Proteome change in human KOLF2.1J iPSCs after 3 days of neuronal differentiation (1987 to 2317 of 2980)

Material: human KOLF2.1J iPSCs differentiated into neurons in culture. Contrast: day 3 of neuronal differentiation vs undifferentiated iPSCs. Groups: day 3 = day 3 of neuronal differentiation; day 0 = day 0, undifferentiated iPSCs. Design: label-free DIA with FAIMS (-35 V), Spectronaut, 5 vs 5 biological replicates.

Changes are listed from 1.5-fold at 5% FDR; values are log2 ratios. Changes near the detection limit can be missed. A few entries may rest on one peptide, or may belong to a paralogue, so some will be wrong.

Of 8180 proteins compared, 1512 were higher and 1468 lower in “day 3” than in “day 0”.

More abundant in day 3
  ZNF660 – Zinc finger protein 660 | +1.0, 5/5 agree
  DCAF6 – DDB1- and CUL4-associated factor 6 | +0.9, 5/5 agree
  BBX – HMG box transcription factor BBX | +0.9, 5/5 agree
  BLOC1S3 – Biogenesis of lysosome-related organelles complex 1 subunit 3 | +0.9, 4/5 agree
  ZNF428 – Zinc finger protein 428 | +0.9, 5/5 agree
  RBFOX1 – RNA binding protein fox-1 homolog 1 | +0.9, 5/5 agree
  RAB22A – Ras-related protein Rab-22A | +0.9, 5/5 agree
  ASAP2 – Arf-GAP with SH3 domain, ANK repeat and PH domain-containing protein 2 | +0.9, 5/5 agree
  POU3F1 – POU domain, class 3, transcription factor 1 | +0.9, 5/5 agree
  ZBTB46 – Zinc finger and BTB domain-containing protein 46 | +0.9, 5/5 agree
  RGS3 – Regulator of G-protein signaling 3 | +0.9, 5/5 agree
  H1-5 – Histone H1.5 | +0.9, 5/5 agree
  COL2A1 – Collagen alpha-1(II) chain | +0.9, 5/5 agree
  TTC33 – Tetratricopeptide repeat protein 33 | +0.9, 4/5 agree
  TPP1 – Tripeptidyl-peptidase 1 | +0.9, 5/5 agree
  ENGASE – Cytosolic endo-beta-N-acetylglucosaminidase | +0.9, 5/5 agree
  ADNP – Activity-dependent neuroprotector homeobox protein | +0.9, 5/5 agree
  RTN1 – Reticulon-1 | +0.9, 5/5 agree
  MTA2 – Metastasis-associated protein MTA2 | +0.9, 5/5 agree
  CUL5 – Cullin-5 | +0.9, 5/5 agree
  TBC1D20 – TBC1 domain family member 20 | +0.9, 5/5 agree
  HDAC1 – Histone deacetylase 1 | +0.9, 5/5 agree
  BCS1L – Mitochondrial chaperone BCS1 | +0.9, 5/5 agree
  SLC25A22 – Mitochondrial glutamate carrier 1 | +0.9, 5/5 agree
  ZNF768 – Zinc finger protein 768 | +0.9, 5/5 agree
  RHBDD2 – Rhomboid domain-containing protein 2 | +0.9, 5/5 agree
  ARHGEF12 – Rho guanine nucleotide exchange factor 12 | +0.9, 5/5 agree
  DCTN2 – Dynactin subunit 2 | +0.9, 5/5 agree
  PTGR1 – Prostaglandin reductase 1 | +0.9, 5/5 agree
  SBDS – Ribosome maturation protein SBDS | +0.9, 5/5 agree
  SEC13 – Protein SEC13 homolog | +0.9, 5/5 agree
  SDC2 – Syndecan-2 | +0.9, 5/5 agree
  CEP68 – Centrosomal protein of 68 kDa | +0.9, 5/5 agree
  HARS2 – Histidine--tRNA ligase, mitochondrial | +0.9, 5/5 agree
  TTBK2 – Tau-tubulin kinase 2 | +0.9, 3/3 agree
  HNRNPR – Heterogeneous nuclear ribonucleoprotein R | +0.9, 5/5 agree
  Mgu – Uroporphyrinogen-III synthase | +0.9, 5/5 agree
  RASSF2 – Ras association domain-containing protein 2 | +0.9, 5/5 agree
  FANCE – Fanconi anemia group E protein | +0.9, 5/5 agree
  RAD54L2 – Helicase ARIP4 | +0.9, 5/5 agree
  ANP32B – Acidic leucine-rich nuclear phosphoprotein 32 family member B | +0.9, 5/5 agree
  DNAJB4 – DnaJ homolog subfamily B member 4 | +0.9, 5/5 agree
  USP31 – Ubiquitin carboxyl-terminal hydrolase 31 | +0.9, 5/5 agree
  BRPF1 – Peregrin | +0.9, 5/5 agree
  RABGAP1 – Rab GTPase-activating protein 1 | +0.9, 5/5 agree
  RAB39A – Ras-related protein Rab-39A | +0.9, 5/5 agree
  RNGTT – mRNA-capping enzyme | +0.9, 5/5 agree
  GLI3 – Transcriptional activator GLI3 | +0.9, 4/5 agree
  GNB2 – Guanine nucleotide-binding protein G(I)/G(S)/G(T) subunit beta-2 | +0.9, 5/5 agree
  DCHS1 – Protocadherin-16 | +0.9, 5/5 agree
  TADA2B – Transcriptional adapter 2-beta | +0.9, 5/5 agree
  CBFB – Core-binding factor subunit beta | +0.9, 5/5 agree
  PCIF1 – mRNA (2'-O-methyladenosine-N(6)-)-methyltransferase | +0.9, 5/5 agree
  MICALL1 – MICAL-like protein 1 | +0.9, 5/5 agree
  CTDNEP1 – CTD nuclear envelope phosphatase 1 | +0.9, 5/5 agree
  RGS12 – Regulator of G-protein signaling 12 | +0.9, 5/5 agree
  FKBP7 – Peptidyl-prolyl cis-trans isomerase FKBP7 | +0.9, 5/5 agree
  PACC1 – Proton-activated chloride channel | +0.9, 5/5 agree
  ZDBF2 – DBF4-type zinc finger-containing protein 2 | +0.9, 5/5 agree
  LSAMP – Limbic system-associated membrane protein | +0.9, 5/5 agree
  MAP2 – Microtubule-associated protein 2 | +0.9, 5/5 agree
  PTDSS2 – Phosphatidylserine synthase 2 | +0.9, 5/5 agree
  COL4A1 – Collagen alpha-1(IV) chain | +0.9, 5/5 agree
  ARL8A – ADP-ribosylation factor-like protein 8A | +0.9, 5/5 agree
  MECR – Enoyl-[acyl-carrier-protein] reductase, mitochondrial | +0.9, 5/5 agree
  BMPER – BMP-binding endothelial regulator protein | +0.9, 5/5 agree
  PRPH – Peripherin | +0.9, 5/5 agree
  PYROXD1 – Pyridine nucleotide-disulfide oxidoreductase domain-containing protein 1 | +0.9, 5/5 agree
  H2BC20P/H2BC19P – Putative histone H2B type 2-C | +0.9, 5/5 agree
  CEP44 – Centrosomal protein of 44 kDa | +0.9, 5/5 agree
  NADK2 – NAD kinase 2, mitochondrial | +0.9, 5/5 agree
  NES – Nestin | +0.9, 5/5 agree
  ASPH – Aspartyl/asparaginyl beta-hydroxylase | +0.9, 5/5 agree
  RBKS – Ribokinase | +0.9, 5/5 agree
  SHOC2 – Leucine-rich repeat protein SHOC-2 | +0.9, 5/5 agree
  LAMB1 – Laminin subunit beta-1 | +0.9, 5/5 agree
  DNM2 – Dynamin-2 | +0.9, 5/5 agree
  ABHD16A – Phosphatidylserine lipase ABHD16A | +0.9, 4/5 agree
  PON2 – Serum paraoxonase/arylesterase 2 | +0.9, 5/5 agree
  PLEKHA6 – Pleckstrin homology domain containing A6 | +0.9, 5/5 agree
  GPD2 – Glycerol-3-phosphate dehydrogenase, mitochondrial | +0.9, 5/5 agree
  YKT6 – Synaptobrevin homolog YKT6 | +0.9, 5/5 agree
  DPYSL2 – Dihydropyrimidinase-related protein 2 | +0.9, 5/5 agree
  DDHD1 – Phospholipase DDHD1 | +0.9, 5/5 agree
  OXR1 – Oxidation resistance protein 1 | +0.9, 5/5 agree
  PIGO – GPI ethanolamine phosphate transferase 3, catalytic subunit | +0.9, 5/5 agree
  FMNL3 – Formin-like protein 3 | +0.9, 5/5 agree
  ZNF292 – Zinc finger protein 292 | +0.9, 5/5 agree
  FARP1 – FERM, ARHGEF and pleckstrin domain-containing protein 1 | +0.9, 5/5 agree
  PBRM1 – Protein polybromo-1 | +0.9, 5/5 agree
  ACTR1A – Alpha-centractin | +0.9, 5/5 agree
  VPS54 – Vacuolar protein sorting-associated protein 54 | +0.9, 5/5 agree
  ANXA5 – Annexin A5 | +0.9, 5/5 agree
  MTMR9 – Myotubularin-related protein 9 | +0.9, 5/5 agree
  NHLRC2 – NHL repeat-containing protein 2 | +0.9, 5/5 agree
  CIRBP – Cold-inducible RNA-binding protein | +0.9, 4/5 agree
  OXSR1 – Serine/threonine-protein kinase OSR1 | +0.9, 5/5 agree
  RAB28 – Ras-related protein Rab-28 | +0.9, 5/5 agree
  ACAA1 – 3-ketoacyl-CoA thiolase, peroxisomal | +0.9, 5/5 agree
  CD151 – CD151 antigen | +0.9, 4/5 agree
  NRP2 – Neuropilin-2 | +0.9, 5/5 agree
  GUSB – Beta-glucuronidase | +0.9, 5/5 agree
  SYNGAP1 – Ras/Rap GTPase-activating protein SynGAP | +0.9, 5/5 agree
  DCTN1 – Dynactin subunit 1 | +0.9, 5/5 agree
  NEK9 – Serine/threonine-protein kinase Nek9 | +0.9, 5/5 agree
  PHIP – PH-interacting protein | +0.9, 5/5 agree
  SETDB2 – Histone-lysine N-methyltransferase SETDB2 | +0.9, 5/5 agree
  RPS6KB1 – Ribosomal protein S6 kinase beta-1 | +0.9, 5/5 agree
  ACOX3 – Peroxisomal acyl-coenzyme A oxidase 3 | +0.9, 5/5 agree
  CDK5 – Cyclin-dependent kinase 5 | +0.9, 5/5 agree
  SOWAHC – Ankyrin repeat domain-containing protein SOWAHC | +0.9, 5/5 agree
  EIPR1 – EARP and GARP complex-interacting protein 1 | +0.9, 5/5 agree
  ZMIZ1 – Zinc finger MIZ domain-containing protein 1 | +0.9, 5/5 agree
  BICD1 – Protein bicaudal D homolog 1 | +0.9, 5/5 agree
  MIDEAS – Mitotic deacetylase associated SANT domain protein | +0.9, 5/5 agree
  MIB1 – E3 ubiquitin-protein ligase MIB1 | +0.9, 5/5 agree
  RTN4 – Reticulon-4 | +0.9, 5/5 agree
  NAXD – ATP-dependent (S)-NAD(P)H-hydrate dehydratase | +0.8, 5/5 agree
  PRTFDC1 – Phosphoribosyltransferase domain-containing protein 1 | +0.8, 5/5 agree
  PHF6 – PHD finger protein 6 | +0.8, 5/5 agree
  FAM118A – Protein FAM118A | +0.8, 4/4 agree
  CRBN – Protein cereblon | +0.8, 5/5 agree
  FAM91A1 – Protein FAM91A1 | +0.8, 5/5 agree
  BPGM – Bisphosphoglycerate mutase | +0.8, 5/5 agree
  SPAG9 – C-Jun-amino-terminal kinase-interacting protein 4 | +0.8, 5/5 agree
  AP1M1 – AP-1 complex subunit mu-1 | +0.8, 5/5 agree
  SLC25A11 – Mitochondrial 2-oxoglutarate/malate carrier protein | +0.8, 5/5 agree
  NFATC3 – Nuclear factor of activated T-cells, cytoplasmic 3 | +0.8, 5/5 agree
  ETHE1 – Persulfide dioxygenase ETHE1, mitochondrial | +0.8, 5/5 agree
  ARID3A – AT-rich interactive domain-containing protein 3A | +0.8, 5/5 agree
  PDCD7 – Programmed cell death protein 7 | +0.8, 5/5 agree
  DCTN5 – Dynactin subunit 5 | +0.8, 5/5 agree
  DOCK1 – Dedicator of cytokinesis protein 1 | +0.8, 5/5 agree
  ELAC1 – Zinc phosphodiesterase ELAC protein 1 | +0.8, 5/5 agree
  HMBOX1 – Homeobox-containing protein 1 | +0.8, 5/5 agree
  PDK1 – [Pyruvate dehydrogenase (acetyl-transferring)] kinase isozyme 1, mitochondrial | +0.8, 5/5 agree
  SUV39H2 – Histone-lysine N-methyltransferase SUV39H2 | +0.8, 5/5 agree
  PCDHGA11/PCDHGA10 – Protocadherin gamma-A11 | +0.8, 5/5 agree
  VPS50 – Syndetin | +0.8, 5/5 agree
  NECAP1 – Adaptin ear-binding coat-associated protein 1 | +0.8, 5/5 agree
  LGALS8 – Galectin-8 | +0.8, 4/5 agree
  EGLN1 – Egl nine homolog 1 | +0.8, 5/5 agree
  NCSTN – Nicastrin | +0.8, 5/5 agree
  SMARCD1 – SWI/SNF-related matrix-associated actin-dependent regulator of chromatin subfamily D member 1 | +0.8, 5/5 agree
  ACTR10 – Actin-related protein 10 | +0.8, 5/5 agree
  RBM4B – RNA-binding protein 4B | +0.8, 5/5 agree
  CHURC1-FNTB – Protein farnesyltransferase subunit beta | +0.8, 5/5 agree
  ZNF280C – Zinc finger protein 280C | +0.8, 5/5 agree
  NFKB2 – Nuclear factor NF-kappa-B p100 subunit | +0.8, 5/5 agree
  GDPD1 – Lysophospholipase D GDPD1 | +0.8, 5/5 agree
  MARCKS – Myristoylated alanine-rich C-kinase substrate | +0.8, 5/5 agree
  TEX2 – Testis-expressed protein 2 | +0.8, 5/5 agree
  IQSEC1 – IQ motif and SEC7 domain-containing protein 1 | +0.8, 5/5 agree
  GIT2 – ARF GTPase-activating protein GIT2 | +0.8, 5/5 agree
  TACC2 – Transforming acidic coiled-coil containing protein 2 | +0.8, 5/5 agree
  A0A1W2PRB8 – Cofactor required for Sp1 transcriptional activation subunit 6 | +0.8, 5/5 agree
  PIK3C2B – Phosphatidylinositol 4-phosphate 3-kinase C2 domain-containing subunit beta | +0.8, 5/5 agree
  ETFDH – Electron transfer flavoprotein-ubiquinone oxidoreductase, mitochondrial | +0.8, 5/5 agree
  LZIC – Protein LZIC | +0.8, 5/5 agree
  KLC1 – Kinesin light chain | +0.8, 5/5 agree
  NEDD4L – E3 ubiquitin-protein ligase NEDD4-like | +0.8, 5/5 agree
  LAMA5 – Laminin subunit alpha-5 | +0.8, 5/5 agree
  PTPRA – Receptor-type tyrosine-protein phosphatase alpha | +0.8, 5/5 agree
  SDCBP – Syntenin-1 | +0.8, 5/5 agree
  MTX3 – Metaxin-3 | +0.8, 5/5 agree

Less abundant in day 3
  MTM1 – Myotubularin | -0.9, 5/5 agree
  TPPP – Tubulin polymerization-promoting protein | -0.9, 5/5 agree
  MRRF – Ribosome-recycling factor, mitochondrial | -0.9, 5/5 agree
  RIOK1 – Serine/threonine-protein kinase RIO1 | -0.9, 5/5 agree
  NACC2 – Nucleus accumbens-associated protein 2 | -0.9, 4/4 agree
  CLNS1A – Methylosome subunit pICln | -0.9, 5/5 agree
  BOLA2 – BolA-like protein 2 | -0.9, 5/5 agree
  FAM117B – Protein FAM117B | -0.9, 4/5 agree
  RSU1 – Ras suppressor protein 1 | -0.9, 5/5 agree
  STXBP3 – Syntaxin-binding protein 3 | -0.9, 5/5 agree
  INF2 – Inverted formin-2 | -0.9, 5/5 agree
  RTN4IP1 – NAD(P)H oxidoreductase RTN4IP1, mitochondrial | -0.9, 5/5 agree
  NGRN – Neugrin | -0.9, 2/2 agree
  DNAJB12 – DnaJ homolog subfamily B member 12 | -0.9, 5/5 agree
  STAU1 – Double-stranded RNA-binding protein Staufen homolog 1 | -0.9, 5/5 agree
  KIF21A – Kinesin-like protein KIF21A | -0.9, 5/5 agree
  RBM20 – RNA-binding protein 20 | -0.9, 4/4 agree
  MRI1 – Methylthioribose-1-phosphate isomerase | -0.9, 5/5 agree
  JAK1 – Tyrosine-protein kinase JAK1 | -0.9, 5/5 agree
  PHAX – Phosphorylated adapter RNA export protein | -0.9, 5/5 agree
  NFXL1 – NF-X1-type zinc finger protein NFXL1 | -0.9, 5/5 agree
  SAPCD2 – Suppressor APC domain-containing protein 2 | -0.9, 5/5 agree
  MAGI1 – Membrane-associated guanylate kinase, WW and PDZ domain-containing protein 1 | -0.9, 5/5 agree
  SERPINB9 – Serpin B9 | -0.9, 5/5 agree
  CDON – Cell adhesion molecule-related/down-regulated by oncogenes | -0.9, 5/5 agree
  DIAPH1 – Protein diaphanous homolog 1 | -0.9, 5/5 agree
  TMEM237 – Transmembrane protein 237 | -0.9, 5/5 agree
  DIPK2A – Divergent protein kinase domain 2A | -0.9, 5/5 agree
  RRAS2 – Ras-related protein R-Ras2 | -0.9, 5/5 agree
  COA3 – Cytochrome c oxidase assembly factor 3 homolog, mitochondrial | -0.9, 5/5 agree
  ZNF622 – Cytoplasmic 60S subunit biogenesis factor ZNF622 | -0.8, 5/5 agree
  NOM1 – Nucleolar MIF4G domain-containing protein 1 | -0.8, 5/5 agree
  P3H3 – Prolyl 3-hydroxylase 3 | -0.8, 5/5 agree
  RRP15 – RRP15-like protein | -0.8, 5/5 agree
  FABP3 – Fatty acid-binding protein, heart | -0.8, 5/5 agree
  ATF7IP – Activating transcription factor 7-interacting protein 1 | -0.8, 5/5 agree
  POLR2D – DNA-directed RNA polymerase II subunit RPB4 | -0.8, 5/5 agree
  ANXA4 – Annexin A4 | -0.8, 5/5 agree
  PKP4 – Plakophilin-4 | -0.8, 5/5 agree
  RECQL5 – ATP-dependent DNA helicase Q5 | -0.8, 5/5 agree
  HYPK – Huntingtin-interacting protein K | -0.8, 5/5 agree
  PASK – PAS domain-containing serine/threonine-protein kinase | -0.8, 5/5 agree
  SSX2IP – Afadin- and alpha-actinin-binding protein | -0.8, 5/5 agree
  GFER – FAD-linked sulfhydryl oxidase ALR | -0.8, 4/4 agree
  GFPT1 – Glutamine--fructose-6-phosphate aminotransferase [isomerizing] 1 | -0.8, 5/5 agree
  CPT1A – Carnitine O-palmitoyltransferase 1, liver isoform | -0.8, 5/5 agree
  YARS1 – Tyrosine--tRNA ligase, cytoplasmic | -0.8, 5/5 agree
  CDH4 – Cadherin-4 | -0.8, 4/4 agree
  LRPAP1 – Alpha-2-macroglobulin receptor-associated protein | -0.8, 5/5 agree
  ASPM – Abnormal spindle-like microcephaly-associated protein | -0.8, 5/5 agree
  PEX13 – Peroxisomal membrane protein PEX13 | -0.8, 5/5 agree
  FBXO30 – F-box only protein 30 | -0.8, 5/5 agree
  GAN – Gigaxonin | -0.8, 5/5 agree
  DNAAF5 – Dynein axonemal assembly factor 5 | -0.8, 5/5 agree
  SERPINH1 – Serpin H1 | -0.8, 5/5 agree
  STX4 – Syntaxin-4 | -0.8, 5/5 agree
  ZHX2 – Zinc fingers and homeoboxes protein 2 | -0.8, 5/5 agree
  COA7 – Cytochrome c oxidase assembly factor 7 | -0.8, 5/5 agree
  ANKZF1 – tRNA endonuclease ANKZF1 | -0.8, 5/5 agree
  EIF4G1 – Eukaryotic translation initiation factor 4 gamma 1 | -0.8, 5/5 agree
  CPAP – Centrosomal P4.1-associated protein | -0.8, 5/5 agree
  SYAP1 – Synapse-associated protein 1 | -0.8, 5/5 agree
  RASAL2 – Ras GTPase-activating protein nGAP | -0.8, 5/5 agree
  INO80B – INO80 complex subunit B | -0.8, 5/5 agree
  ACTG1 – Actin, cytoplasmic 2 | -0.8, 5/5 agree
  SRFBP1 – Serum response factor-binding protein 1 | -0.8, 5/5 agree
  DAXX – Death domain-associated protein 6 | -0.8, 4/4 agree
  IMPDH2 – Inosine-5'-monophosphate dehydrogenase 2 | -0.8, 5/5 agree
  KLHL3 – Kelch-like protein 3 | -0.8, 5/5 agree
  ZNF850 – Zinc finger protein 850 | -0.8, 4/4 agree
  AGO2 – Protein argonaute-2 | -0.8, 5/5 agree
  DNAJC2 – DnaJ homolog subfamily C member 2 | -0.8, 5/5 agree
  CDC7 – Cell division cycle 7-related protein kinase | -0.8, 5/5 agree
  RPS6KA1 – Ribosomal protein S6 kinase alpha-1 | -0.8, 5/5 agree
  INSR – Insulin receptor | -0.8, 5/5 agree
  RABAC1 – Prenylated Rab acceptor protein 1 | -0.8, 5/5 agree
  NOPCHAP1 – NOP protein chaperone 1 | -0.8, 5/5 agree
  ZNF799/ZNF443 – Zinc finger protein 799 | -0.8, 5/5 agree
  RELB – Transcription factor RelB | -0.8, 4/4 agree
  USP37 – Ubiquitin carboxyl-terminal hydrolase 37 | -0.8, 5/5 agree
  IQGAP1 – Ras GTPase-activating-like protein IQGAP1 | -0.8, 5/5 agree
  UBAP1 – Ubiquitin-associated protein 1 | -0.8, 5/5 agree
  UBE2G1 – Ubiquitin-conjugating enzyme E2 G1 | -0.8, 5/5 agree
  GOLGA5 – Golgin subfamily A member 5 | -0.8, 5/5 agree
  PABPC1L2A – Polyadenylate-binding protein 1-like 2 | -0.8, 5/5 agree
  ECPAS – Proteasome adapter and scaffold protein ECM29 | -0.8, 5/5 agree
  STXBP2 – Syntaxin-binding protein 2 | -0.8, 5/5 agree
  PLEC – Plectin | -0.8, 5/5 agree
  EIF2AK2 – Interferon-induced, double-stranded RNA-activated protein kinase | -0.8, 5/5 agree
  UBXN8 – UBX domain-containing protein 8 | -0.8, 5/5 agree
  FNDC3B – Fibronectin type III domain-containing protein 3B | -0.8, 5/5 agree
  FNBP1L – Formin-binding protein 1-like | -0.8, 5/5 agree
  MTARC1 – Mitochondrial amidoxime-reducing component 1 | -0.8, 5/5 agree
  FAM98A – Protein FAM98A | -0.8, 5/5 agree
  SERBP1 – SERPINE1 mRNA-binding protein 1 | -0.8, 5/5 agree
  MEPCE – 7SK snRNA methylphosphate capping enzyme | -0.8, 5/5 agree
  EHD3 – EH domain-containing protein 3 | -0.8, 5/5 agree
  PUS7L – Pseudouridylate synthase PUS7L | -0.8, 5/5 agree
  PRMT7 – Protein arginine N-methyltransferase 7 | -0.8, 5/5 agree
  SEC24D – Protein transport protein Sec24D | -0.8, 5/5 agree
  CHKA – Choline kinase alpha | -0.8, 5/5 agree
  OXA1L – Mitochondrial inner membrane protein OXA1L | -0.8, 5/5 agree
  DYNC2H1 – Cytoplasmic dynein 2 heavy chain 1 | -0.8, 5/5 agree
  ELOVL5 – Very long chain fatty acid elongase 5 | -0.8, 5/5 agree
  FAM3C – Protein FAM3C | -0.8, 5/5 agree
  LTV1 – Protein LTV1 homolog | -0.8, 5/5 agree
  GMDS – GDP-mannose 4,6 dehydratase | -0.8, 5/5 agree
  FAM111B – Serine protease FAM111B | -0.8, 5/5 agree
  NRDC – Nardilysin | -0.8, 5/5 agree
  IVNS1ABP – Influenza virus NS1A-binding protein | -0.8, 5/5 agree
  FHL3 – Four and a half LIM domains protein 3 | -0.8, 5/5 agree
  SNX27 – Sorting nexin-27 | -0.8, 5/5 agree
  LPCAT1 – Lysophosphatidylcholine acyltransferase 1 | -0.8, 5/5 agree
  CARS1 – Cysteine--tRNA ligase, cytoplasmic | -0.8, 5/5 agree
  FKBP4 – Peptidyl-prolyl cis-trans isomerase FKBP4 | -0.8, 5/5 agree
  PPP1R13L – RelA-associated inhibitor | -0.8, 4/4 agree
  DCAF13 – DDB1- and CUL4-associated factor 13 | -0.8, 5/5 agree
  YES1 – Tyrosine-protein kinase Yes | -0.8, 5/5 agree
  PBDC1 – Protein PBDC1 | -0.8, 5/5 agree
  ALDOA – Fructose-bisphosphate aldolase A | -0.8, 5/5 agree
  RPL12 – Large ribosomal subunit protein uL11 | -0.8, 5/5 agree
  N4BP2 – NEDD4-binding protein 2 | -0.8, 5/5 agree
  CRIM1 – Cysteine-rich motor neuron 1 protein | -0.8, 5/5 agree
  ZNF114 – Zinc finger protein 114 | -0.8, 4/4 agree
  NUDT4 – Diphosphoinositol polyphosphate phosphohydrolase 2 | -0.8, 5/5 agree
  DEF8 – Differentially expressed in FDCP 8 homolog | -0.8, 5/5 agree
  THADA – tRNA (32-2'-O)-methyltransferase regulator THADA | -0.8, 5/5 agree
  GOLM2 – Protein GOLM2 | -0.8, 5/5 agree
  RPL10A – Large ribosomal subunit protein uL1 | -0.8, 4/5 agree
  PCDH10 – Protocadherin-10 | -0.8, 5/5 agree
  ICE1 – Little elongation complex subunit 1 | -0.8, 5/5 agree
  OTUD4 – OTU domain-containing protein 4 | -0.8, 5/5 agree
  OBSL1 – Obscurin-like protein 1 | -0.8, 5/5 agree
  HMOX2 – Heme oxygenase 2 | -0.8, 5/5 agree
  MYL6 – Myosin light polypeptide 6 | -0.8, 5/5 agree
  HEATR5A – HEAT repeat-containing protein 5A | -0.8, 5/5 agree
  POLR1B – DNA-directed RNA polymerase I subunit RPA2 | -0.8, 5/5 agree
  RPS19BP1 – Active regulator of SIRT1 | -0.8, 5/5 agree
  MAP4K3 – Mitogen-activated protein kinase kinase kinase kinase 3 | -0.8, 5/5 agree
  SLC39A1 – Zinc transporter ZIP1 | -0.8, 5/5 agree
  CCDC88B – Coiled-coil domain-containing protein 88B | -0.8, 5/5 agree
  AAMP – Angio-associated migratory cell protein | -0.8, 5/5 agree
  STARD3 – StAR-related lipid transfer protein 3 | -0.8, 5/5 agree
  COBL – Protein cordon-bleu | -0.8, 5/5 agree
  HSP90AB1 – Heat shock protein HSP 90-beta | -0.8, 5/5 agree
  SH3BP1 – SH3 domain-binding protein 1 | -0.8, 5/5 agree
  TMEM33 – Transmembrane protein 33 | -0.8, 5/5 agree
  UBE2O – (E3-independent) E2 ubiquitin-conjugating enzyme | -0.8, 5/5 agree
  PPL – Periplakin | -0.8, 4/4 agree
  BUB1B – Mitotic checkpoint serine/threonine-protein kinase BUB1 beta | -0.8, 5/5 agree
  GNL1 – Guanine nucleotide-binding protein-like 1 | -0.8, 5/5 agree
  PMM2 – Phosphomannomutase 2 | -0.8, 5/5 agree
  PHGDH – D-3-phosphoglycerate dehydrogenase | -0.8, 5/5 agree
  MAGED4 – Melanoma-associated antigen D4 | -0.8, 5/5 agree
  EEF2 – Elongation factor 2 | -0.8, 5/5 agree
  PPP1R35 – Protein phosphatase 1 regulatory subunit 35 | -0.8, 5/5 agree
  EEF1B2 – Elongation factor 1-beta | -0.8, 5/5 agree
  FIRRM – FIGNL1-interacting regulator of recombination and mitosis | -0.8, 5/5 agree
  IGBP1 – Immunoglobulin-binding protein 1 | -0.8, 5/5 agree
  MORF4L1 – Mortality factor 4-like protein 1 | -0.8, 5/5 agree
  TPM3 – Tropomyosin 3 | -0.8, 5/5 agree
  ZNF268 – Zinc finger protein 268 | -0.8, 5/5 agree
  RAB13 – Ras-related protein Rab-13 | -0.8, 5/5 agree
  PCLAF – PCNA-associated factor | -0.8, 5/5 agree
  MSH2 – DNA mismatch repair protein Msh2 | -0.8, 5/5 agree
  KPNA4 – Importin subunit alpha-3 | -0.8, 5/5 agree